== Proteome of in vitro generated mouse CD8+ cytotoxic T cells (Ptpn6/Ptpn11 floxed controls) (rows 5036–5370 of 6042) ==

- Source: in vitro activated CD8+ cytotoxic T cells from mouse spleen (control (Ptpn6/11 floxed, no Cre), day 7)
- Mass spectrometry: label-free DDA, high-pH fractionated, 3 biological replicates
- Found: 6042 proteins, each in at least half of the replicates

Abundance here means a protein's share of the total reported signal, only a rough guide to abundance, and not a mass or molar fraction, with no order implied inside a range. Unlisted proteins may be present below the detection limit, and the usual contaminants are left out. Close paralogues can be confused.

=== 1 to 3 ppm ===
- Aasdhppt
- Abcb10
- Abraxas1
- Akirin2
- Alg11
- Anapc10
- Anapc11
- Angel2
- Ankib1
- Anks1a
- Arfip2
- Arid4b
- Ark2n
- Arl2bp
- Armh3
- Asph
- Atad2b
- Atf2
- Atf7
- Atg16l1
- Atp6ap2
- Atxn7l3b
- B3galt6
- Bard1
- Batf
- Bicra
- Bloc1s4
- Bola3
- Bora
- Borcs5
- Brd7
- C1galt1
- C2cd5
- Card19
- Castor2
- Ccdc127
- Ccdc59
- Cd27
- Cdk19
- Cdkal1
- Cdkn1b
- Cebpb
- Cep43
- Chchd5
- Chkb
- Chpf
- Ciz1
- Ckap2l
- Clcn5
- Clybl
- Coq5
- Cox7a2l
- Cpne2
- Crcp
- Ctla2b
- D17h6s53e
- Dcaf11
- Ddb2
- Dennd10
- Dgke
- Dhx57
- Dsn1
- Edem2
- Edem3
- Eef1akmt2
- Eef2kmt
- Elf4
- Elmod2
- Elp5
- Engase
- Ercc6
- Eri3
- Ext2
- Fadd
- Fam241a
- Fgr
- Fhad1
- Foxk2
- Foxo1
- Foxred1
- Fuca2
- Gde1
- Gemin6
- Ggact
- Ggt1
- Gigyf1
- Gpbp1
- Gpr132
- Gpr68
- Gramd1b
- Gtf2h3
- Gtf3a
- Hax1
- Hif1an
- Hmces
- Hmgxb4
- Hsd17b11
- Hus1
- Icam2
- Idh1
- Ilrun
- Inf2
- Ing3
- Ipo13
- Iqsec1
- Irf2
- Irf9
- Isg15
- Itga1
- Itga4
- Itgb1bp1
- Itgb3
- Jarid2
- Jmjd1c
- Kansl3
- Kat5
- Kbtbd2
- Kct2
- Kdm4c
- Kif1c
- Klhl9
- Klk8
- Kptn
- Krit1
- L3mbtl2
- Lars2
- Lats1
- Ldb1
- Lmf1
- Lrp12
- Lrrc20
- Lsm11
- Man1a1
- Map3k1
- Map3k2
- Map3k4
- Marchf6
- Mast3
- Mbnl3
- Mcfd2
- Mcrip2
- Med18
- Med26
- Mef2a/Mef2c
- Mettl14
- Mfsd1
- Mfsd5
- Mgme1
- Mib1
- Mid1ip1
- Mideas
- Milr1
- Minpp1
- Mob2
- Mpg
- Mplkip
- Mrgbp
- Mroh1
- mt-Nd2
- Mtf2
- Mtg1
- Mtres1
- Myo10
- Naa38
- Nedd4l
- Nf2
- Nin
- Nlrc3
- Nme7
- Npat
- Nr2c2
- Ntaq1
- Nudt14
- Numb
- Nup42
- Odf2
- Optn
- P0C913 – Overexpressed in colon carcinoma 1 protein homolog
- Paat
- Pagr1a
- Pank2
- Pcyox1l
- Pcyt1a/Pcyt1b
- Pdcd2l
- Pecam1
- Pex5
- Phf12
- Pigb
- Pithd1
- Pitpnm1
- Plod3
- Pnkd
- Poc1a
- Poglut1
- Pole2
- Polr3g
- Polr3h
- Polrmt
- Pomp
- Ppic
- Ppp2r2d
- Praf2
- Prkag2
- Prkar2b
- Prkci
- Proser1
- Ptcd1
- Ptcd2
- Ptges2
- Pwwp3a
- Pycr1
- Pygo2
- Q3TEI4 – Uncharacterized protein C15orf39 homolog
- Q5XFZ0 – UPF0711 protein C18orf21 homolog
- Q80X32 – UPF0461 protein C5orf24 homolog
- Q8BGC1 – UPF0489 protein C5orf22 homolog
- Q922M7 – Ashwin
- R3hcc1l
- Rab29
- Rab33b
- Rabgap1l
- Rabl3
- Raf1
- Ralgapa2
- Rap2a
- Rasgrp1
- Rbm43
- Rdh13
- Relch
- Rgs10
- Rmnd5a
- Rnf121
- Rnf123
- Rnf130
- Rnf5
- Rp2
- Rpusd4
- Rras
- Rufy1
- Rybp
- Samd1
- Sap30
- Scd1
- Selenow
- Sesn2
- Sgf29
- Sgsh
- Sh2d5
- Sirt6
- Sit1
- Skap2
- Slc16a6
- Slc23a2
- Slc25a17
- Slc28a2
- Slc30a1
- Slc7a6os
- Smad3
- Smcr8
- Smg6
- Smim26
- Snx19
- Soat2
- Sp4
- Spns1
- Srebf2
- Srgn
- St3gal4
- Stam
- Stard3nl
- Stim2
- Stk11
- Strada
- Sts
- Stx17
- Sun1
- Tada1
- Taok1
- Taok2
- Tbc1d22b
- Tbc1d8b
- Tbpl1
- Tceanc2
- Tcf20
- Tdp2
- Tfap4
- Timm17b
- Tlk1
- Tm6sf1
- Tmc8
- Tmem126b
- Tmem154
- Tmem201
- Tmem230
- Tmem59
- Tmppe
- Tnfaip8l2
- Tnip2
- Tnks1bp1
- Tor2a
- Tph1
- Trim14
- Trmt10a
- Trpc4ap
- Trub1
- Ttc14
- Ttf1
- Tti1
- Tti2
- Ttn
- Tubgcp5
- Tvp23b
- Twsg1
- Tyk2
- Uba52
- Ubp1
- Uimc1
- Uqcc5
- Urgcp
- Uvrag
- Vamp4
- Vhl
- Xrcc4
- Xxylt1
- Zcchc2
- Zcchc7
- Zdhhc13
- Zeb1
- Zfx
- Zmat3
- Znf106
- Znf280c
- Znf281
- Znf652
- Znhit2